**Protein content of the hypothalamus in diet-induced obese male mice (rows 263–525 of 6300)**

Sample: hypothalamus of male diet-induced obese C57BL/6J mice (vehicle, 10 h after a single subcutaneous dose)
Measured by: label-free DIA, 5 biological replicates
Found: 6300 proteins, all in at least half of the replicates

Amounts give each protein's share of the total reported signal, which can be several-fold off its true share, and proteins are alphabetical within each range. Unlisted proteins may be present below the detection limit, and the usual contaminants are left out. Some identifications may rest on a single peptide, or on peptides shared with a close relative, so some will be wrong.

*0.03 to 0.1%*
Acat1 (Acetyl-CoA acetyltransferase, mitochondrial)
Aco1 (Cytoplasmic aconitate hydratase)
Acot7 (Cytosolic acyl coenzyme A thioester hydrolase)
Acot8 (Acyl-coenzyme A thioesterase 8)
Actn1 (Alpha-actinin-1)
Add1 (Isoform of Q9QYC0, Alpha-adducin)
Ahcy (Adenosylhomocysteinase)
Aldh6a1 (Methylmalonate-semialdehyde/malonate-semialdehyde dehydrogenase [acylating], mitochondrial)
Ank2 (Ankyrin-2)
Ap1b1 (AP-1 complex subunit beta-1)
Apoa2 (Apolipoprotein A-II)
Arl6ip5 (PRA1 family protein 3)
Arl8b (ADP-ribosylation factor-like protein 8B)
Arpc4 (Actin-related protein 2/3 complex subunit 4)
Atp2a2 (Sarcoplasmic/endoplasmic reticulum calcium ATPase 2)
Atp2b2 (Isoform of Q9R0K7, Calcium-transporting ATPase)
Atp2b4 (Isoform of Q6Q477, Calcium-transporting ATPase)
Atp5a1 (Isoform of Q03265, ATP synthase subunit alpha)
Atp5f1d (ATP synthase F(1) complex subunit delta, mitochondrial)
Atp5mg (ATP synthase F(0) complex subunit g, mitochondrial)
Atp5mk (ATP synthase F(0) complex subunit k, mitochondrial)
Atp5pb (ATP synthase peripheral stalk subunit b, mitochondrial)
Atp5pf (ATP synthase peripheral stalk subunit F6, mitochondrial)
Atp6v1e1 (V-type proton ATPase subunit E 1)
Atp6v1h (V-type proton ATPase subunit H)
Auh (Methylglutaconyl-CoA hydratase, mitochondrial)
Cadm1 (Cell adhesion molecule 1)
Cadm2 (Cell adhesion molecule 2)
Cadm3 (Cell adhesion molecule 3)
Cand1 (Cullin-associated NEDD8-dissociated protein 1)
Canx (Calnexin)
Capza1 (F-actin-capping protein subunit alpha-1)
Cbr1 (Carbonyl reductase [NADPH] 1)
Cct3 (T-complex protein 1 subunit gamma)
Cct5 (T-complex protein 1 subunit epsilon)
Cct6a (T-complex protein 1 subunit zeta)
Cct8 (T-complex protein 1 subunit theta)
Chchd3 (Isoform of Q9CRB9, MICOS complex subunit Mic19)
Cntn1 (Contactin-1)
Col4a2 (Collagen alpha-2(IV) chain)
Cotl1 (Coactosin-like protein)
Cox6a1 (Cytochrome c oxidase subunit 6A1, mitochondrial)
Cox6b1 (Cytochrome c oxidase subunit 6B1)
Cox7c (Cytochrome c oxidase subunit 7C, mitochondrial)
Cplx1 (Complexin-1)
Cplx2 (Complexin-2)
Cryab (Alpha-crystallin B chain)
Csl (Citrate synthase)
Csrp1 (Cysteine and glycine-rich protein 1)
Cstb (Cystatin-B)
Cyrib (CYFIP-related Rac1 interactor B)
Dbi (Acyl-CoA-binding protein)
Dbn1 (Drebrin)
Dctn2 (Dynactin subunit 2)
Dnajc5 (DnaJ homolog subfamily C member 5)
Dnm1l (Dynamin-1-like protein)
Dnm3 (Dynamin-3)
Dpysl4 (Dihydropyrimidinase-related protein 4)
Dpysl5 (Dihydropyrimidinase-related protein 5)
Dstn (Destrin)
Dync1h1 (Cytoplasmic dynein 1 heavy chain 1)
Eef1g (Elongation factor 1-gamma)
Eef2 (Elongation factor 2)
Epb4.1l1 (Isoform of Q9Z2H5, Band 4.1-like protein 1)
Fabp5 (Fatty acid-binding protein 5)
Fxyd6 (FXYD domain-containing ion transport regulator 6)
Gad1 (Glutamate decarboxylase 1)
Gatd3 (Glutamine amidotransferase-like class 1 domain-containing protein 3, mitochondrial)
Gja1 (Gap junction alpha-1 protein)
Gnaq (Guanine nucleotide-binding protein G(q) subunit alpha)
Gnaz (Guanine nucleotide-binding protein G(z) subunit alpha)
Gng2 (Guanine nucleotide-binding protein G(I)/G(S)/G(O) subunit gamma-2)
Gpd2 (Glycerol-3-phosphate dehydrogenase, mitochondrial)
Gpr37l1 (G-protein coupled receptor 37-like 1)
Grhpr (Glyoxylate reductase/hydroxypyruvate reductase)
H1-2 (Histone H1.2)
Hadhb (Trifunctional enzyme subunit beta, mitochondrial)
Hdhd2 (Haloacid dehalogenase-like hydrolase domain-containing protein 2)
Hmgb1 (High mobility group protein B1)
Hnrnpa3 (Heterogeneous nuclear ribonucleoprotein A3)
Hnrnpd (Heterogeneous nuclear ribonucleoprotein D0)
Hnrnpm (Heterogeneous nuclear ribonucleoprotein M)
Hprt1 (Hypoxanthine-guanine phosphoribosyltransferase)
Hsp90b1 (Endoplasmin)
Hspa12a (Heat shock 70 kDa protein 12A)
Hspa4 (Isoform of Q61316, Heat shock 70 kDa protein 4)
Hspa4l (Heat shock 70 kDa protein 4L)
Hspa5 (Endoplasmic reticulum chaperone BiP)
Idh3b (Isocitrate dehydrogenase)
Igsf8 (Isoform of Q8R366, Immunoglobulin superfamily member 8)
Immt (MICOS complex subunit Mic60)
Impa1 (Isoform of O55023, Impa1 protein)
Lancl1 (Glutathione S-transferase LANCL1)
Lasp1 (LIM and SH3 domain protein 1)
Lgi1 (Leucine-rich glioma-inactivated protein 1)
Lmna (Prelamin-A/C)
Ly6h (Lymphocyte antigen 6H)
Maob (Amine oxidase [flavin-containing] B)
Map1b (Microtubule-associated protein 1B)
Map2k1 (Dual specificity mitogen-activated protein kinase kinase 1)
Mapk1 (Mitogen-activated protein kinase 1)
Mapre3 (Microtubule-associated protein RP/EB family member 3)
Matr3 (Matrin-3)
Mobp (Myelin-associated oligodendrocyte basic protein)
Myh10 (Isoform of Q61879, Myosin-10)
Myl12b (Myosin regulatory light chain 12B)
Myo5a (Unconventional myosin-Va)
Napb (Beta-soluble NSF attachment protein)
Naxe (NAD(P)H-hydrate epimerase)
Ndufa7 (NADH dehydrogenase [ubiquinone] 1 alpha subcomplex subunit 7)
Ndufa9 (NADH dehydrogenase [ubiquinone] 1 alpha subcomplex subunit 9, mitochondrial)
Ndufb4 (NADH dehydrogenase [ubiquinone] 1 beta subcomplex subunit 4)
Ndufb5 (NADH dehydrogenase [ubiquinone] 1 beta subcomplex subunit 5, mitochondrial)
Ndufb7 (NADH dehydrogenase [ubiquinone] 1 beta subcomplex subunit 7)
Ndufs5 (NADH dehydrogenase [ubiquinone] iron-sulfur protein 5)
Ndufs7 (NADH dehydrogenase [ubiquinone] iron-sulfur protein 7, mitochondrial)
Necap1 (Adaptin ear-binding coat-associated protein 1)
Nefh (Neurofilament heavy polypeptide)
Nfasc (Isoform of Q810U3, Neurofascin)
Npepps (Puromycin-sensitive aminopeptidase)
Ntm (Neurotrimin)
Omg (Oligodendrocyte-myelin glycoprotein)
P4hb (Protein disulfide-isomerase)
Pafah1b1 (Platelet-activating factor acetylhydrolase IB subunit beta)
Pals2 (Protein PALS2)
Pdhb (Pyruvate dehydrogenase E1 component subunit beta, mitochondrial)
Pdia3 (Protein disulfide-isomerase A3)
Pdxk (Pyridoxal kinase)
Pfkp (ATP-dependent 6-phosphofructokinase, platelet type)
Pfn2 (Profilin-2)
Pgm1 (Phosphoglucomutase-1)
Polr3d (DNA-directed RNA polymerase III subunit RPC4)
Ppid (Peptidyl-prolyl cis-trans isomerase D)
Ppme1 (Protein phosphatase methylesterase 1)
Ppp2cb/Ppp2ca (Serine/threonine-protein phosphatase 2A catalytic subunit beta isoform)
Ppp3ca (Protein phosphatase 3 catalytic subunit alpha)
Prdx2 (Peroxiredoxin-2)
Prdx3 (Thioredoxin-dependent peroxide reductase, mitochondrial)
Psap (Prosaposin)
Psma5 (Proteasome subunit alpha type-5)
Ptges3 (Prostaglandin E synthase 3)
Ptpa (Serine/threonine-protein phosphatase 2A activator)
Ptprz1 (Receptor-type tyrosine-protein phosphatase zeta)
Pzp (Pregnancy zone protein)
Rab11b (Ras-related protein Rab-11B)
Rab2b (Ras-related protein Rab-2B)
Rab3a (Ras-related protein Rab-3A)
Rab5c (Ras-related protein Rab-5C)
Rab6b (Ras-related protein Rab-6B)
Rab7a (Ras-related protein Rab-7a)
Rac3 (Ras-related C3 botulinum toxin substrate 3)
Rap1a (Ras-related protein Rap-1A)
Rdx (Radixin)
Rpl12 (Large ribosomal subunit protein uL11)
Rpl26 (Large ribosomal subunit protein uL24)
Rps27 (Small ribosomal subunit protein eS27)
Rps9 (Small ribosomal subunit protein uS4)
Rtn4 (Reticulon-4)
Rufy3 (Protein RUFY3)
S100b (Protein S100-B)
Samm50 (Sorting and assembly machinery component 50 homolog)
Scrn1 (Secernin-1)
Septin8 (Septin-8)
Serpina1a (Alpha-1-antitrypsin 1-1)
Sfxn1 (Sideroflexin-1)
Sh3glb2 (Endophilin-B2)
Sirt2 (NAD-dependent protein deacetylase sirtuin-2)
Slc12a5 (Solute carrier family 12 member 5)
Slc25a11 (Mitochondrial 2-oxoglutarate/malate carrier protein)
Slc32a1 (Vesicular inhibitory amino acid transporter)
Slc6a1 (Sodium- and chloride-dependent GABA transporter 1)
Slc6a9 (Sodium- and chloride-dependent glycine transporter 1)
Snap47 (Synaptosomal-associated protein 47)
Snap91 (Clathrin coat assembly protein AP180)
Srsf3 (Serine/arginine-rich splicing factor 3)
Syngr1 (Synaptogyrin-1)
Synj1 (Synaptojanin-1)
Taldo1 (Transaldolase)
Tcp1 (T-complex protein 1 subunit alpha)
Timm9 (Mitochondrial import inner membrane translocase subunit Tim9)
Tmsb4x (Thymosin beta-4)
Tpm3 (Isoform of P21107, Tropomyosin alpha-3 chain)
Tppp (Tubulin polymerization-promoting protein)
Tst (Thiosulfate sulfurtransferase)
Tuba8 (Tubulin alpha-8 chain)
Tufm (Elongation factor Tu, mitochondrial)
Ube2l3 (Ubiquitin-conjugating enzyme E2 L3)
Ube2m (NEDD8-conjugating enzyme Ubc12)
Ube2n (Ubiquitin-conjugating enzyme E2 N)
Uqcrc1 (Cytochrome b-c1 complex subunit 1, mitochondrial)
Usp5 (Ubiquitin carboxyl-terminal hydrolase 5)
Vdac3 (Non-selective voltage-gated ion channel VDAC3)
Wdr1 (WD repeat-containing protein 1)
Ywhah (14-3-3 protein eta)

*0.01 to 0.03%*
Acadl (Long-chain specific acyl-CoA dehydrogenase, mitochondrial)
Ak4 (Adenylate kinase 4, mitochondrial)
Ap2b1 (AP-2 complex subunit beta)
Apoe (Apolipoprotein E)
Arpc2 (Actin-related protein 2/3 complex subunit 2)
Arpc3 (Actin-related protein 2/3 complex subunit 3)
Arpc5l (Actin-related protein 2/3 complex subunit 5-like protein)
Atic (Bifunctional purine biosynthesis protein ATIC)
Atp2b1 (Plasma membrane calcium-transporting ATPase 1)
Atp2b3 (Isoform of Q0VF55, Calcium-transporting ATPase)
Atp6v1c1 (V-type proton ATPase subunit C 1)
Capzb (F-actin-capping protein subunit beta)
Cct2 (T-complex protein 1 subunit beta)
Cdc42 (Cell division control protein 42 homolog)
Cdh13 (Cadherin-13)
Cmpk1 (UMP-CMP kinase)
Cpne6 (Copine-6)
Cyc1 (Cytochrome c1, heme protein, mitochondrial)
Ddx5 (Probable ATP-dependent RNA helicase DDX5)
Dld (Dihydrolipoyl dehydrogenase, mitochondrial)
Dpp10 (Inactive dipeptidyl peptidase 10)
Dpp6 (Isoform of Q9Z218, Dipeptidyl aminopeptidase-like protein 6)
Dynll1 (Dynein light chain 1, cytoplasmic)
Echs1 (Enoyl-CoA hydratase, mitochondrial)
Efhd2 (EF-hand domain-containing protein D2)
Ehd3 (EH domain-containing protein 3)
Etfa (Electron transfer flavoprotein subunit alpha, mitochondrial)
Fabp7 (Fatty acid-binding protein, brain)
Fh (Fumarate hydratase, mitochondrial)
Gm20425 (Protein Gm20425)
Hbb-b2 (Hemoglobin subunit beta-2)
Hpcal1 (Hippocalcin-like protein 1)
Hsph1 (Heat shock protein 105 kDa)
Impact (Protein IMPACT)
Itih3 (Inter-alpha-trypsin inhibitor heavy chain H3)
Lrp1 (Prolow-density lipoprotein receptor-related protein 1)
Mtatp8 (ATP synthase F(0) complex subunit 8)
Mtch2 (Mitochondrial carrier homolog 2)
Napa (Alpha-soluble NSF attachment protein)
Ndufa2 (NADH dehydrogenase [ubiquinone] 1 alpha subcomplex subunit 2)
Ndufa8 (NADH dehydrogenase [ubiquinone] 1 alpha subcomplex subunit 8)
Ndufb10 (NADH dehydrogenase [ubiquinone] 1 beta subcomplex subunit 10)
Ndufs3 (NADH dehydrogenase [ubiquinone] iron-sulfur protein 3, mitochondrial)
Opa1 (Dynamin-like GTPase OPA1, mitochondrial)
Pea15 (Astrocytic phosphoprotein PEA-15)
Pfn1 (Profilin-1)
Phyhipl (Phytanoyl-CoA hydroxylase-interacting protein-like)
Pitpna (Phosphatidylinositol transfer protein alpha isoform)
Prkacb (cAMP-dependent protein kinase catalytic subunit beta)
Rab11fip1 (Rab11 family-interacting protein 1)
Rab14 (Ras-related protein Rab-14)
Rhob (Rho-related GTP-binding protein RhoB)
Rida (2-iminobutanoate/2-iminopropanoate deaminase)
Rpl13 (Large ribosomal subunit protein eL13)
Rpl14 (Large ribosomal subunit protein eL14)
Rpl6 (Large ribosomal subunit protein eL6)
Rplp2 (Large ribosomal subunit protein P2)
Rps12 (Small ribosomal subunit protein eS12)
Rps25 (Small ribosomal subunit protein eS25)
Scamp5 (Secretory carrier-associated membrane protein 5)
Sfxn3 (Sideroflexin-3)
Sfxn5 (Sideroflexin-5)
Slc3a2 (Amino acid transporter heavy chain SLC3A2)
Sri (Sorcin)
St13 (Hsc70-interacting protein)
Tf (Serotransferrin)
Tkt (Transketolase)
Tomm70 (Mitochondrial import receptor subunit TOM70)
Uba1 (Ubiquitin-like modifier-activating enzyme 1)